Sus scrofa H1FX (H1 histone family, member X) [ENSSSCP00000012377]

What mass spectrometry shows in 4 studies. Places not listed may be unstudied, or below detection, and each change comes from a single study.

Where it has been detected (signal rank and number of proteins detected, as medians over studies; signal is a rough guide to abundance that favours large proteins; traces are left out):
- peripheral blood mononuclear cells; rank 74 of 2800 (1 study)
- left atrium; rank 430 of 5200 (1 study)
- right atrium; rank 520 of 5200 (1 study)
- left ventricle; rank 510 of 5000 (1 study)
- right ventricle; rank 540 of 5000 (1 study)
- bladder urothelium; rank 190 of 490 (1 study)
- granulosa cells; rank 1200 of 4300 (1 study)